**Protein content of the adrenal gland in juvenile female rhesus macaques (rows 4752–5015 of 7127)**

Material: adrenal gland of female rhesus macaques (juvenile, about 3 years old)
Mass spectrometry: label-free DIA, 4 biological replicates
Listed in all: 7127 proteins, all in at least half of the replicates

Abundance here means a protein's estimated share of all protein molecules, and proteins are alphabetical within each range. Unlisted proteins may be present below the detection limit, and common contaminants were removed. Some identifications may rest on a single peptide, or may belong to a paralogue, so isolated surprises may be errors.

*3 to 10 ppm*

| Id | Protein id | Protein |
| --- | --- | --- |
| A0A1D5Q052 | A0A1D5Q052 |  |
| A0A1D5Q295 | A0A1D5Q295 |  |
| A0A1D5Q360 | A0A1D5Q360 |  |
| A0A1D5Q477 | A0A1D5Q477 |  |
| A0A1D5Q7F5 | A0A1D5Q7F5 |  |
| A0A1D5QBV1 | A0A1D5QBV1 |  |
| A0A1D5QC18 | A0A1D5QC18 |  |
| A0A1D5QCE9 | A0A1D5QCE9 |  |
| A0A1D5QGK1 | A0A1D5QGK1 |  |
| A0A1D5QHF6 | A0A1D5QHF6 |  |
| A0A1D5QII0 | A0A1D5QII0 |  |
| A0A1D5QIY5 | A0A1D5QIY5 |  |
| A0A1D5QM80 | A0A1D5QM80 |  |
| A0A1D5QMW0 | A0A1D5QMW0 |  |
| A0A1D5QTJ2 | A0A1D5QTJ2 |  |
| A0A1D5QV99 | A0A1D5QV99 |  |
| A0A1D5QW16 | A0A1D5QW16 |  |
| A0A1D5QWW6 | A0A1D5QWW6 |  |
| A0A1D5QXN0 | A0A1D5QXN0 |  |
| A0A1D5QY08 | A0A1D5QY08 |  |
| A0A1D5QYM9 | A0A1D5QYM9 |  |
| A0A1D5QZV7 | A0A1D5QZV7 |  |
| A0A1D5R185 | A0A1D5R185 | Ig-like domain-containing protein |
| A0A1D5R416 | A0A1D5R416 |  |
| A0A1D5RAI8 | A0A1D5RAI8 |  |
| A0A1D5RCP6 | A0A1D5RCP6 |  |
| A0A1D5RG29 | A0A1D5RG29 |  |
| A0A1D5RGK5 | A0A1D5RGK5 |  |
| A0A1D5RI42 | A0A1D5RI42 |  |
| A0A1D5RJD8 | A0A1D5RJD8 |  |
| A0A1D5RK01 | A0A1D5RK01 |  |
| ACE | A0A1D5R9B8 | Angiotensin-converting enzyme |
| ADAM17 | A0A1D5Q458 | Disintegrin and metalloproteinase domain-containing protein 17 |
| AEBP1 | A0A1D5QB12 | Adipocyte enhancer-binding protein 1 |
| ANKDD1A | F7G8D5 | Ankyrin repeat and death domain containing 1A |
| APOBEC3C | B0LW74 | DNA dC->dU-editing enzyme APOBEC-3G |
| ARHGEF7 | F6Q7V7 | Rho guanine nucleotide exchange factor 7 |
| ARID1A | F7DX53 | AT-rich interaction domain 1A |
| ARID1B | F7B475 | AT-rich interaction domain 1B |
| ARK2N | H9YY65 | Arkadia (RNF111) N-terminal like PKA signaling regulator 2N |
| ARMT1 | F7H620 | Sugar phosphate phosphatase |
| ATG4B | H9FN11 | Cysteine protease |
| AZU1 | F6QFF9 | Azurocidin |
| BCL2L1 | F6UKR4 | Bcl-2-like protein 1 |
| BCO1 | G7NR55 | Beta-carotene oxygenase 1 |
| BRAP | F7H5B0 | BRCA1-associated protein |
| BRIX1 | A0A1D5RA59 | Ribosome biogenesis protein BRX1 homolog |
| BYSL | F7GU46 | Bystin like |
| C12H2orf76 | F6RLC7 | Chromosome 12 C2orf76 homolog |
| C12orf5 | H9FXG5 | Fructose-2,6-bisphosphatase TIGAR |
| C18orf8 | H9YZM4 | Regulator of MON1-CCZ1 complex |
| CADPS | A0A1D5Q8K9 | Calcium dependent secretion activator |
| CAMK1D | H9FXH1 | calcium/calmodulin-dependent protein kinase |
| CASKIN2 | F7H5Q2 | CASK interacting protein 2 |
| CBS | F7H3T2 | Cystathionine beta-synthase |
| CC2D1A | F7HU03 | Coiled-coil and C2 domain-containing protein 1A |
| CC2D1B | F7CZL5 | Coiled-coil and C2 domain-containing protein 1B |
| CCDC9 | A0A1D5QV08 | Coiled-coil domain containing 9 |
| CDC123 | F7H2R6 | Translation initiation factor eIF2 assembly protein |
| CDH11 | F7GFF0 | Cadherin 11 |
| CDKAL1 | F7HQX9 | tRNA-t(6)A37 methylthiotransferase |
| CEP41 | F6YTX6 | Centrosomal protein of 41 kDa |
| CHD8 | F7GN20 | Chromodomain-helicase-DNA-binding protein 8 |
| CNOT6L | A0A1D5RAR7 | poly(A)-specific ribonuclease |
| COG1 | F7C2K0 | Conserved oligomeric Golgi complex subunit 1 |
| COL6A6 | A0A1D5RDG7 | Collagen type VI alpha 6 chain |
| CYB5R2 | F7ARF7 | NADH-cytochrome b5 reductase |
| DAPK3 | A0A1D5QUH7 | non-specific serine/threonine protein kinase |
| DCAF5 | A0A1D5QZH4 | DDB1 and CUL4 associated factor 5 |
| DEPTOR | A0A1D5R627 | DEP domain-containing mTOR-interacting protein |
| DHRS7B | A0A1D5QKN8 | Dehydrogenase/reductase SDR family member 7B |
| DHTKD1 | H9F6N8 | 2-oxoadipate dehydrogenase complex component E1 |
| DIAPH2 | F7HNB9 | Diaphanous related formin 2 |
| DLG3 | F6SE42 | Discs large MAGUK scaffold protein 3 |
| DNAJB9 | F7H756 | DnaJ homolog subfamily B member 9 |
| DNAJC21 | A0A1D5QQV2 | DnaJ homolog subfamily C member 21 |
| DPH2 | G7MGM0 | 2-(3-amino-3-carboxypropyl)histidine synthase subunit 2 |
| drb | A4Q981 | MHC class II antigen |
| EGK_00358 | G7MHG4 | Leucine zipper protein 1 |
| EGK_01210 | G7MGF2 | Core Histone H2A/H2B/H3 domain-containing protein |
| EGK_01228 | G7MDH6 | Threonine--tRNA ligase, mitochondrial |
| EGK_02838 | G7N3C7 | Ig-like domain-containing protein |
| EGK_04088 | G7N580 | Inhibitor of nuclear factor kappa-B kinase-interacting protein |
| EGK_05315 | G7NA15 | Protein phosphatase 1 regulatory subunit 21 |
| EGK_05436 | G7NAB4 | Exocyst complex component |
| EGK_05482 | G7NAF6 | Protein phosphatase 1 regulatory subunit 14 |
| EGK_05544 | G7NAK7 | Threonine synthase-like 2 |
| EGK_05833 | G7NBJ3 | triacylglycerol lipase |
| EGK_06710 | G7NEE6 | PHD-type domain-containing protein |
| EGK_08266 | G7NJ26 | RNA demethylase ALKBH5 |
| EGK_08372 | G7NGT8 | Cytokine receptor-like factor 3 |
| EGK_08824 | G7NJ45 | Phosphoinositide phospholipase C |
| EGK_10008 | G7NN77 | Tyrosine-protein kinase receptor |
| EGK_11415 | G7MKQ1 | Phosphatidate cytidylyltransferase, mitochondrial |
| EGK_12043 | G7MJL9 | RING-box protein 2 |
| EGK_12234 | G7MKA3 | Platelet glycoprotein V |
| EGK_12318 | G7NQQ9 | Lipase maturation factor |
| EGK_15226 | G7MQ20 | Synaptojanin-2 |
| EGK_15418 | G7MQP3 | Testis-specific Y-encoded-like protein 1 |
| EGK_15610 | G7MSN3 | Adhesion G protein-coupled receptor A3 |
| EGK_15996 | G7MTL1 | Cytochrome P450 |
| EGK_16711 | G7MVG9 | Aminopeptidase |
| EGK_19156 | G7MZU4 | Ribonucleases P/MRP protein subunit POP1 |
| EGK_19349 | G7N0A1 | Plectin |
| EGK_19364 | G7N0B3 | Block of proliferation 1 protein |
| EGK_20396 | G7NT06 | Uncharacterized protein |
| EGK_20580 | G7NRS1 | Protein LAS1-like protein |
| EGK_20633 | A0A1D5QWF8 | Histone deacetylase |
| EGK_21235 | G8F1F2 | Polycystin-2 |
| EGR1 | F7FJJ0 | Early growth response protein |
| ELMO2 | F6WWC5 | Engulfment and cell motility 2 |
| ENPP2 | A0A1D5QZW1 | Autotaxin |
| F6RVB4 | F6RVB4 |  |
| F6V5K8 | F6V5K8 |  |
| F6VTE1 | F6VTE1 |  |
| F6W6B2 | F6W6B2 | Ig-like domain-containing protein |
| F6YDB6 | F6YDB6 |  |
| F6Z935 | F6Z935 |  |
| F7AKV2 | F7AKV2 |  |
| F7DEA2 | F7DEA2 |  |
| F7EZU2 | F7EZU2 |  |
| F7F4P7 | F7F4P7 |  |
| F7H4K6 | F7H4K6 |  |
| FAM98C | H9H463 | Family with sequence similarity 98 member C |
| FBP1 | F6YGC3 | Fructose-1,6-bisphosphatase 1 |
| FCRL5 | F7EQR1 | Fc receptor like 5 |
| FEZ2 | F6S6P5 | Fasciculation and elongation protein zeta 2 |
| FRZB | F7BWZ1 | Secreted frizzled-related protein 3 |
| FUNDC2 | F6QMB1 | FUN14 domain-containing protein 2 |
| GATAD2B | G7MDS6 | GATA zinc finger domain containing 2B |
| GK5 | F7GXV0 | Glycerol kinase 5 |
| GLE1 | A0A1D5QE51 | mRNA export factor GLE1 |
| GOLGB1 | F7HTR7 | Golgin B1 |
| GOLPH3L | F7B4L7 | Golgi phosphoprotein 3-like |
| GTF3C1 | F7HDU1 | Ral transcription factor IIIC subunit 1 |
| GTPBP1 | A0A1D5REG1 | GTP-binding protein 1 |
| H9ENN3 | H9ENN3 |  |
| HIP1 | A0A1D5QH84 | Huntingtin-interacting protein 1 |
| HSPA2 | G7MYA4 | Heat shock-related 70 kDa protein 2 |
| HYPK | G7MX15 | Huntingtin interacting protein K |
| IFI16 | F7HER7 | Interferon gamma inducible protein 16 |
| IGFBP6 | G7N736 | Insulin-like growth factor-binding protein 6 |
| IGSF8 | F6V1H3 | Immunoglobulin superfamily member 8 |
| INTS2 | F7FH56 | Integrator complex subunit 2 |
| INTS6 | F6XPX4 | Integrator complex subunit 6 |
| IPO9 | F6TZU5 | Importin 9 |
| KIAA1217 | F7HMN6 | KIAA1217 |
| KIAA1468 | H9ZBP4 | RAB11-binding protein RELCH |
| KPTN | F7GBT2 | Kaptin, actin binding protein |
| KRT18 | F6VBK4 | Keratin 18 |
| LBP | F6T094 | Lipopolysaccharide-binding protein |
| LIPE | F7EWI0 | Hormone-sensitive lipase |
| LOC704495 | F7AUF4 | Cyclin-Y-like protein 2 |
| LOC714689 | F7GVU6 | Nuclear factor NF-kappa-B p100 subunit |
| MACROD2 | A0A1D5RI20 | Mono-ADP ribosylhydrolase 2 |
| Mamu-DPA1 | A0A0M7B5U2 | MHC class II protein |
| MAP2K3 | F6UE97 | mitogen-activated protein kinase kinase |
| MAP3K2 | F6YLW2 | mitogen-activated protein kinase kinase kinase |
| MBD3 | F7FHA7 | Cytochrome b-c1 complex subunit 10 |
| MCMBP | F6Y7L1 | Mini-chromosome maintenance complex-binding protein |
| MDN1 | A0A1D5RFT0 | Midasin |
| MED23 | A0A1D5QPU4 | Mediator of RNA polymerase II transcription subunit 23 |
| MED31 | F7GVH8 | Mediator of RNA polymerase II transcription subunit 31 |
| MEF2B | A0A1D5R9Y5 | Myocyte enhancer factor 2B |
| MERTK | F6T7N0 | Tyrosine-protein kinase Mer |
| MGP | A0A1D5QG79 | Matrix Gla protein |
| MPDZ | H9G1B4 | Multiple PDZ domain protein |
| MPG | A0A1D5Q2M4 | DNA-3-methyladenine glycosylase |
| MPHOSPH8 | H9FW53 | M-phase phosphoprotein 8 |
| MTM1 | F6Z4P3 | Myotubularin |
| MYOF | F7EFN9 | Myoferlin |
| NAA20 | G7N327 | N-alpha-acetyltransferase 20 |
| NAA35 | F7FX53 | N-alpha-acetyltransferase 35, NatC auxiliary subunit |
| NAGPA | F6RZ43 | N-acetylglucosamine-1-phosphodiester alpha-N-acetylglucosaminidase |
| NBN | F7GAU2 | Nibrin |
| NCOR2 | I0FWN5 | Nuclear receptor corepressor 2 |
| NDUFB6 | A0A1D5QZD6 | NADH dehydrogenase [ubiquinone] 1 beta subcomplex subunit 6 |
| NIP7 | H9FVH2 | 60S ribosome subunit biogenesis protein NIP7 homolog |
| NOA1 | F6YGZ5 | Nitric oxide associated 1 |
| OGFR | F7BWY5 | Opioid growth factor receptor |
| OSBPL9 | F6R3Q2 | Oxysterol-binding protein |
| OTUD6B | F7AAG3 | ubiquitinyl hydrolase 1 |
| PCDH1 | A0A1D5QHG9 | Protocadherin 1 |
| PDCD11 | F7EXB8 | Protein RRP5 homolog |
| PDGFRB | F7BTH1 | Platelet-derived growth factor receptor beta |
| PGM2L1 | F7HRY0 | Glucose 1,6-bisphosphate synthase |
| PIR | F6S6S2 | Pirin |
| PKP4 | F6PTU9 | Plakophilin 4 |
| PODN | F6SJS8 | Podocan |
| POGZ | A0A1D5QVH4 | Pogo transposable element with ZNF domain |
| POMGNT2 | G7MIX1 | Protein O-linked-mannose beta-1,4-N-acetylglucosaminyltransferase 2 |
| PPBP | F6SCP6 | C-X-C motif chemokine |
| PPP1R8 | F7E1T5 | Nuclear inhibitor of protein phosphatase 1 |
| PPP2R5A | A0A1D5Q6M6 | Serine/threonine-protein phosphatase 2A 56 kDa regulatory subunit |
| PPP4R2 | H9EV25 | Serine/threonine-protein phosphatase 4 regulatory subunit 2 |
| PSMG3 | F7H394 | Proteasome assembly chaperone 3 |
| PTP4A2 | H9EN39 | Protein tyrosine phosphatase 4A2 |
| PWP1 | H9FPB0 | Periodic tryptophan protein 1 homolog |
| Q9GLR2 | Q9GLR2 | Demidefensin-3 |
| RAB33A | G7NRE5 | small monomeric GTPase |
| RAF1 | A0A1D5R9U8 | RAF proto-oncogene serine/threonine-protein kinase |
| RBM12B | G7MZR8 | RNA-binding protein 12B |
| REEP3 | A0A1D5R101 | Receptor expression-enhancing protein |
| RNF123 | G7ML89 | E3 ubiquitin-protein ligase RNF123 |
| RNF14 | F6ZID0 | E3 ubiquitin-protein ligase RNF14 |
| RPS6KA1 | A0A1D5QBJ3 | non-specific serine/threonine protein kinase |
| RPS6KA4 | F6SDH6 | non-specific serine/threonine protein kinase |
| RPTOR | H9EN45 | Regulatory-associated protein of mTOR |
| SCARF2 | F7HGC9 | Kelch-like protein 22 |
| SCYL2 | F7HDE5 | SCY1-like protein 2 |
| SDCBP | A0A1D5RHP0 | Syndecan binding protein |
| SH3BP4 | F6T6Y1 | SH3 domain-binding protein 4 |
| SHROOM2 | F7HNU4 | Shroom family member 2 |
| SLC22A17 | F7G489 | Solute carrier family 22 member 17 |
| SLC2A13 | F6T0L4 | Proton myo-inositol cotransporter |
| SMAD4 | A0A1D5QTT6 | Mothers against decapentaplegic homolog |
| SMG8 | F7HS41 | Nonsense-mediated mRNA decay factor SMG8 |
| SMYD5 | F7FKQ3 | Protein-lysine N-trimethyltransferase SMYD5 |
| SNCB | F7H5X2 | Beta-synuclein |
| SNX29 | F6SDQ2 | Sorting nexin 29 |
| SORT1 | F6VLF7 | Sortilin |
| SPATA20 | F7H9L9 | Spermatogenesis-associated protein 20 |
| SPTA1 | F7HJP2 | Spectrin alpha chain, erythrocytic 1 |
| ST7L | H9F834 | Suppressor of tumorigenicity 7 protein-like |
| STAT2 | F6R1P6 | Signal transducer and activator of transcription |
| STK24 | F7H3J5 | Serine/threonine-protein kinase 24 |
| STX2 | H9ESG0 | Syntaxin-2 |
| SURF2 | F6ZCI4 | Surfeit 2 |
| TATDN1 | F6SCF5 | Deoxyribonuclease TATDN1 |
| TBC1D10B | F7EIA1 | TBC1 domain family member 10B |
| TBC1D20 | A0A1D5QVA1 | TBC1 domain family member 20 |
| TBC1D9 | F6VNY0 | TBC1 domain family member 9 |
| TBCK | A0A1D5Q5Q1 | TBC1 domain containing kinase |
| TERF2 | F6TW69 | Telomeric repeat-binding factor 2 |
| TEX10 | A0A1D5R8M0 | Testis-expressed protein 10 |
| TFCP2 | F7HLY3 | Transcription factor CP2 |
| THOC1 | G7NKF9 | THO complex subunit 1 |
| TMBIM6 | F7GWD0 | Bax inhibitor 1 |
| TMEM199 | F7DGS1 | Transmembrane protein 199 |
| TOR1B | F7GVH5 | Torsin family 1 member B |
| TRADD | H9ZES5 | Tumor necrosis factor receptor type 1-associated DEATH domain protein |
| TRAF6 | B6CJY5 | TNF receptor-associated factor 6 |
| TRAPPC12 | F6QS63 | Trafficking protein particle complex subunit 12 |
| TRAPPC8 | F7DHT0 | Trafficking protein particle complex subunit 8 |
| TRMT5 | A0A1I7Q472 | tRNA (guanine(37)-N1)-methyltransferase |
| TUT4 | F7HQZ4 | RNA uridylyltransferase |
| UBA52 | F7GN03 | Ubiquitin-ribosomal protein eL40 fusion protein |
| UBAP2 | F7F9H6 | Ubiquitin associated protein 2 |
| UBQLN4 | F6R260 | Ubiquilin-4 |
| USP35 | F7HK70 | Ubiquitin specific peptidase 35 |
| USP48 | H9G0M1 | Ubiquitin carboxyl-terminal hydrolase 48 |
| VCPIP1 | F7BT18 | Deubiquitinating protein VCPIP1 |
| VPS37C | F6V5N7 | VPS37C subunit of ESCRT-I |
| VPS53 | H9FWP0 | Vacuolar protein sorting-associated protein 53 homolog |
| VWA5B2 | F6YE88 | von Willebrand factor A domain containing 5B2 |
| WAPL | F6ZUH3 | Wings apart-like protein homolog |
| WASHC4 | F6YM62 | WASH complex subunit 4 |
| WASHC5 | H9G2L5 | WASH complex subunit 5 |
| WIPI1 | F7F2W8 | WD repeat domain phosphoinositide-interacting protein 1 |
| WWP1 | F7HIU5 | E3 ubiquitin-protein ligase |
| XPO4 | F7A687 | Exportin-4 |
| YPEL5 | F6Y2U2 | Protein yippee-like |
| ZC3H4 | F7GSF2 | Zinc finger CCCH domain-containing protein 4 |
| ZCCHC8 | F7GKW0 | Zinc finger CCHC domain-containing protein 8 |